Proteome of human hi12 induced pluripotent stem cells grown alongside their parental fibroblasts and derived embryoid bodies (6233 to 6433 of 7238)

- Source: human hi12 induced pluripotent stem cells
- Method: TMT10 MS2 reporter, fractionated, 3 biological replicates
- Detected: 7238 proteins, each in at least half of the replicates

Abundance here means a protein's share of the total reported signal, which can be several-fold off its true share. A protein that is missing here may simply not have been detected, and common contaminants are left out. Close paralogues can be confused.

6233. Transcription factor E2F5 (E2F5) — 13 ppm
6234. Band 4.1-like protein 1 (EPB41L1) — 13 ppm
6235. mRNA decay activator protein ZFP36L2 (ZFP36L2) — 13 ppm
6236. Dehydrogenase/reductase SDR family member 13 (DHRS13) — 13 ppm
6237. Intermediate filament family orphan 2 (IFFO2) — 13 ppm
6238. TBC1 domain family member 23 (TBC1D23) — 13 ppm
6239. GPI-anchor transamidase component PIGT (PIGT) — 13 ppm
6240. Protein S100-A3 (S100A3) — 13 ppm
6241. A disintegrin and metalloproteinase with thrombospondin motifs 1 (ADAMTS1) — 13 ppm
6242. Protein ZNRD2 (ZNRD2) — 13 ppm
6243. TATA box-binding protein-like 1 (TBPL1) — 13 ppm
6244. Monocarboxylate transporter 8 (SLC16A2) — 13 ppm
6245. Suppressor of fused homolog (SUFU) — 13 ppm
6246. Protein CRIPTO3 (CRIPTO3/CRIPTO) — 13 ppm
6247. Peroxisomal membrane protein PEX13 (PEX13) — 13 ppm
6248. 40S small subunit processome assembly factor 1 (FSAF1) — 13 ppm
6249. Proton-transporting V-type ATPase complex assembly regulator TMEM9 (TMEM9) — 13 ppm
6250. Pseudouridine-5'-phosphatase (PUDP) — 13 ppm
6251. Type-1 angiotensin II receptor-associated protein (AGTRAP) — 13 ppm
6252. Phospholipase DDHD1 (DDHD1) — 13 ppm
6253. Ankyrin repeat and SOCS box protein 3 (ASB3) — 13 ppm
6254. 5-hydroxymethyl-dUMP N-hydrolase (DNPH1) — 13 ppm
6255. Inhibitor of growth protein 2 (ING2) — 13 ppm
6256. Protein phosphatase 1H (PPM1H) — 13 ppm
6257. Leukocyte receptor cluster member 1 (LENG1) — 13 ppm
6258. Synaptojanin-1 (SYNJ1) — 13 ppm
6259. Cocaine esterase (CES2) — 13 ppm
6260. Lysozyme C (LYZ) — 13 ppm
6261. Large neutral amino acids transporter small subunit 3 (SLC43A1) — 13 ppm
6262. Intracellular hyaluronan-binding protein 4 (HABP4) — 13 ppm
6263. Protein LTO1 homolog (LTO1) — 13 ppm
6264. Integrin beta-like protein 1 (ITGBL1) — 13 ppm
6265. Zinc finger CCCH domain-containing protein 8 (ZC3H8) — 13 ppm
6266. KAT8 regulatory NSL complex subunit 1 (KANSL1) — 13 ppm
6267. Protein YIF1B (YIF1B) — 13 ppm
6268. Coiled-coil domain-containing protein 138 (CCDC138) — 13 ppm
6269. MOB kinase activator 3A (MOB3A) — 13 ppm
6270. COMM domain-containing protein 8 (COMMD8) — 13 ppm
6271. Sentrin-specific protease 1 (SENP1) — 13 ppm
6272. Nocturnin (NOCT) — 13 ppm
6273. Kelch-like protein 25 (KLHL25) — 13 ppm
6274. Glutamyl-tRNA(Gln) amidotransferase subunit C, mitochondrial (GATC) — 13 ppm
6275. CLK4-associating serine/arginine rich protein (CLASRP) — 13 ppm
6276. BBSome complex member BBS2 (BBS2) — 13 ppm
6277. Tripeptidyl-peptidase 1 (TPP1) — 13 ppm
6278. Protocadherin gamma-B5 (PCDHGB5) — 13 ppm
6279. 1-acyl-sn-glycerol-3-phosphate acyltransferase delta (AGPAT4) — 13 ppm
6280. Layilin (LAYN) — 13 ppm
6281. Ergosterol biosynthetic protein 28 homolog (ERG28) — 13 ppm
6282. RELT-like protein 1 (RELL1) — 13 ppm
6283. EEF1A lysine methyltransferase 2 (EEF1AKMT2) — 13 ppm
6284. F-box/LRR-repeat protein 12 (FBXL12) — 13 ppm
6285. Endoribonuclease YbeY (YBEY) — 12 ppm
6286. Cytoglobin (CYGB) — 12 ppm
6287. Alpha-1,3-mannosyl-glycoprotein 4-beta-N-acetylglucosaminyltransferase B (MGAT4B) — 12 ppm
6288. Repressor of RNA polymerase III transcription MAF1 homolog (MAF1) — 12 ppm
6289. Surfeit locus protein 2 (SURF2) — 12 ppm
6290. TGF-beta-activated kinase 1 and MAP3K7-binding protein 3 (TAB3) — 12 ppm
6291. Calcium-binding protein 39-like (CAB39L) — 12 ppm
6292. Eukaryotic translation initiation factor 2-alpha kinase 3 (EIF2AK3) — 12 ppm
6293. NADH dehydrogenase [ubiquinone] 1 alpha subcomplex subunit 11 (NDUFA11) — 12 ppm
6294. Histone chaperone ASF1B (ASF1B) — 12 ppm
6295. GDP-Man:Man(3)GlcNAc(2)-PP-Dol alpha-1,2-mannosyltransferase (ALG11) — 12 ppm
6296. ARL14 effector protein (ARL14EP) — 12 ppm
6297. Protein FAM117B (FAM117B) — 12 ppm
6298. General transcription and DNA repair factor IIH helicase/translocase subunit XPB (ERCC3) — 12 ppm
6299. Zinc finger protein 813 (ZNF813) — 12 ppm
6300. WD repeat-containing protein 13 (WDR13) — 12 ppm
6301. Rho GTPase-activating protein 26 (ARHGAP26) — 12 ppm
6302. Small ribosomal subunit protein uS14m (MRPS14) — 12 ppm
6303. Protein FAN (NSMAF) — 12 ppm
6304. Solute carrier family 2, facilitated glucose transporter member 10 (SLC2A10) — 12 ppm
6305. Zinc finger protein 808 (ZNF808) — 12 ppm
6306. Transcription initiation factor TFIID subunit 2 (TAF2) — 12 ppm
6307. Alpha-protein kinase 2 (ALPK2) — 12 ppm
6308. Osteopontin (SPP1) — 12 ppm
6309. Dynein light chain Tctex-type 1 (DYNLT1) — 12 ppm
6310. Mitochondrial tRNA-specific 2-thiouridylase 1 (TRMU) — 12 ppm
6311. Malignant fibrous histiocytoma-amplified sequence 1 (MFHAS1) — 12 ppm
6312. E3 ubiquitin-protein ligase makorin-1 (MKRN1) — 12 ppm
6313. Sodium-coupled neutral amino acid symporter 2 (SLC38A2) — 12 ppm
6314. DnaJ homolog subfamily B member 2 (DNAJB2) — 12 ppm
6315. Ribonuclease P protein subunit p29 (POP4) — 12 ppm
6316. Tumor protein p53-inducible protein 11 (TP53I11) — 12 ppm
6317. Calcineurin subunit B type 1 (PPP3R1) — 12 ppm
6318. G patch domain-containing protein 11 (GPATCH11) — 12 ppm
6319. Cytochrome c oxidase assembly factor 1 homolog (COA1) — 12 ppm
6320. PHD finger protein 20-like protein 1 (PHF20L1) — 12 ppm
6321. ER membrane protein complex subunit 6 (EMC6) — 12 ppm
6322. HAUS augmin-like complex subunit 2 (HAUS2) — 12 ppm
6323. EGF-containing fibulin-like extracellular matrix protein 2 (EFEMP2) — 12 ppm
6324. Tripartite motif-containing protein 3 (TRIM3) — 12 ppm
6325. Serine/threonine-protein phosphatase 6 regulatory ankyrin repeat subunit C (ANKRD52) — 12 ppm
6326. TBC domain-containing protein kinase-like protein (TBCK) — 12 ppm
6327. E3 ubiquitin-protein ligase MSL2 (MSL2) — 12 ppm
6328. Very long chain fatty acid elongase 1 (ELOVL1) — 12 ppm
6329. tRNA (cytosine(72)-C(5))-methyltransferase NSUN6 (NSUN6) — 12 ppm
6330. Semaphorin-3A (SEMA3A) — 12 ppm
6331. Zinc finger protein 141 (ZNF141/ZNF519/ZNF732) — 12 ppm
6332. Carboxy-terminal domain RNA polymerase II polypeptide A small phosphatase 1 (CTDSP1/CTDSPL) — 12 ppm
6333. Fatty acyl-CoA reductase 2 (FAR2) — 12 ppm
6334. BLOC-1-related complex subunit 6 (BORCS6) — 12 ppm
6335. Tetratricopeptide repeat protein 19, mitochondrial (TTC19) — 12 ppm
6336. Protein phosphatase 1 regulatory subunit 35 (PPP1R35) — 12 ppm
6337. Synaptogyrin-1 (SYNGR1) — 12 ppm
6338. Phosphatidylinositol 3,4,5-trisphosphate-dependent Rac exchanger 1 protein (PREX1) — 12 ppm
6339. DnaJ homolog subfamily C member 15 (DNAJC15) — 12 ppm
6340. Breast cancer anti-estrogen resistance protein 3 (BCAR3) — 12 ppm
6341. Pleckstrin homology domain-containing family G member 2 (PLEKHG2) — 12 ppm
6342. Angiopoietin-1 receptor (TEK) — 12 ppm
6343. TBC1 domain family member 16 (TBC1D16) — 12 ppm
6344. TBC1 domain family member 22A (TBC1D22A) — 12 ppm
6345. Myopalladin (MYPN) — 12 ppm
6346. Cytidine deaminase (CDA) — 12 ppm
6347. E3 ubiquitin-protein ligase RNF220 (RNF220) — 12 ppm
6348. Secreted frizzled-related protein 1 (SFRP1) — 12 ppm
6349. Thy-1 membrane glycoprotein (THY1) — 12 ppm
6350. Protein lin-37 homolog (LIN37) — 12 ppm
6351. Eukaryotic translation initiation factor 3 subunit C-like protein (EIF3CL) — 12 ppm
6352. Ectonucleoside triphosphate diphosphohydrolase 6 (ENTPD6) — 12 ppm
6353. Glycerophosphodiester phosphodiesterase 1 (GDE1) — 12 ppm
6354. Target of rapamycin complex subunit LST8 (MLST8) — 12 ppm
6355. E3 ubiquitin-protein ligase PPP1R11 (PPP1R11) — 12 ppm
6356. H(+)/Cl(-) exchange transporter 7 (CLCN7) — 12 ppm
6357. Polypeptide N-acetylgalactosaminyltransferase 10 (GALNT10) — 12 ppm
6358. Proteasome assembly chaperone 3 (PSMG3) — 12 ppm
6359. Membrane-associated tyrosine- and threonine-specific cdc2-inhibitory kinase (PKMYT1) — 11 ppm
6360. Kinesin light chain 1 (KLC1) — 11 ppm
6361. Collagen alpha-1(VII) chain (COL7A1) — 11 ppm
6362. FGGY carbohydrate kinase domain-containing protein (FGGY) — 11 ppm
6363. Discoidin, CUB and LCCL domain-containing protein 1 (DCBLD1) — 11 ppm
6364. 3-phosphoinositide-dependent protein kinase 1 (PDPK1/PDPK2P) — 11 ppm
6365. Ras-related protein Rab-3A (RAB3A) — 11 ppm
6366. WD repeat-containing protein 76 (WDR76) — 11 ppm
6367. Angiotensin-converting enzyme (ACE) — 11 ppm
6368. Single-stranded DNA-binding protein 4 (SSBP4) — 11 ppm
6369. Bcl-2 homologous antagonist/killer (BAK1) — 11 ppm
6370. Poly(rC)-binding protein 3 (PCBP3) — 11 ppm
6371. NAC-alpha domain-containing protein 1 (NACAD) — 11 ppm
6372. G2 and S phase-expressed protein 1 (GTSE1) — 11 ppm
6373. Spermatogenesis-associated protein 20 (SPATA20) — 11 ppm
6374. FHF complex subunit HOOK-interacting protein 2B (FHIP2B) — 11 ppm
6375. Lysine-specific demethylase PHF2 (PHF2) — 11 ppm
6376. Phosphatidylinositol 4-phosphate 5-kinase type-1 gamma (PIP5K1C) — 11 ppm
6377. 3-oxoacyl-[acyl-carrier-protein] synthase, mitochondrial (OXSM) — 11 ppm
6378. BET1 homolog (BET1) — 11 ppm
6379. Nucleoporin NUP42 (NUP42) — 11 ppm
6380. Thiol S-methyltransferase TMT1B (TMT1B) — 11 ppm
6381. Cerebellar degeneration-related protein 2-like (CDR2L) — 11 ppm
6382. RecQ-mediated genome instability protein 1 (RMI1) — 11 ppm
6383. Receptor expression-enhancing protein 4 (REEP4) — 11 ppm
6384. Membrane-associated phosphatidylinositol transfer protein 1 (PITPNM1) — 11 ppm
6385. Transcription factor SOX-15 (SOX15) — 11 ppm
6386. Tudor domain-containing protein 7 (TDRD7) — 11 ppm
6387. Ubiquitin-conjugating enzyme E2 variant 3 (UEVLD) — 11 ppm
6388. Transcription cofactor vestigial-like protein 4 (VGLL4) — 11 ppm
6389. DNA excision repair protein ERCC-6 (ERCC6) — 11 ppm
6390. Nurim (NRM) — 11 ppm
6391. DALR anticodon-binding domain-containing protein 3 (DALRD3) — 11 ppm
6392. Putative divalent cation/proton antiporter TMEM165 (TMEM165) — 11 ppm
6393. Zinc finger protein 787 (ZNF787) — 11 ppm
6394. Bone marrow stromal antigen 2 (BST2) — 11 ppm
6395. YEATS domain-containing protein 2 (YEATS2) — 11 ppm
6396. Histone-lysine N-methyltransferase SETD7 (SETD7) — 11 ppm
6397. Serine/threonine-protein kinase MRCK gamma (CDC42BPG) — 11 ppm
6398. Serine/threonine-protein kinase RIO2 (RIOK2) — 11 ppm
6399. Gem-associated protein 8 (GEMIN8) — 11 ppm
6400. Zinc finger CCHC-type and RNA-binding motif-containing protein 1 (ZCRB1) — 11 ppm
6401. Ceramide synthase 1 (CERS1) — 11 ppm
6402. Uridine-cytidine kinase 1 (UCK1) — 11 ppm
6403. Zinc finger MYND domain-containing protein 11 (ZMYND11) — 11 ppm
6404. Large ribosomal subunit protein mL55 (MRPL55) — 11 ppm
6405. Centrosomal protein of 152 kDa (CEP152) — 11 ppm
6406. Receptor-type tyrosine-protein phosphatase S (PTPRS) — 11 ppm
6407. Transmembrane protein 65 (TMEM65) — 11 ppm
6408. 2-oxoglutarate and iron-dependent oxygenase JMJD4 (JMJD4) — 11 ppm
6409. Tumor necrosis factor receptor superfamily member 16 (NGFR) — 11 ppm
6410. Suppressor of IKBKE 1 (SIKE1) — 11 ppm
6411. Protein cordon-bleu (COBL) — 11 ppm
6412. Transcription factor 4 (TCF4) — 11 ppm
6413. UbiA prenyltransferase domain-containing protein 1 (UBIAD1) — 11 ppm
6414. Rho GTPase-activating protein 4 (ARHGAP4) — 11 ppm
6415. Deoxyribonuclease-2-alpha (DNASE2) — 11 ppm
6416. Transmembrane protein 161A (TMEM161A) — 11 ppm
6417. Dermatan-sulfate epimerase-like protein (DSEL) — 11 ppm
6418. Kelch-like protein 26 (KLHL26) — 11 ppm
6419. 2-oxoglutarate and iron-dependent oxygenase domain-containing protein 3 (OGFOD3) — 11 ppm
6420. Coordinator of PRMT5 and differentiation stimulator (COPRS) — 11 ppm
6421. Retinoic acid-induced protein 1 (RAI1) — 11 ppm
6422. PRA1 family protein 2 (PRAF2) — 11 ppm
6423. Polyribonucleotide 5'-hydroxyl-kinase Clp1 (CLP1) — 11 ppm
6424. Galectin-8 (LGALS8) — 11 ppm
6425. Heat shock protein beta-6 (HSPB6) — 11 ppm
6426. Protocadherin gamma-A10 (PCDHGA10/PCDHGA11) — 11 ppm
6427. Signal peptidase complex catalytic subunit SEC11C (SEC11C) — 11 ppm
6428. StAR-related lipid transfer protein 4 (STARD4) — 11 ppm
6429. Myotubularin (MTM1) — 11 ppm
6430. Dehydrodolichyl diphosphate synthase complex subunit NUS1 (NUS1) — 11 ppm
6431. TBC1 domain family member 20 (TBC1D20) — 10 ppm
6432. Insulin-like growth factor-binding protein 4 (IGFBP4) — 10 ppm
6433. Piezo-type mechanosensitive ion channel component 1 (PIEZO1) — 10 ppm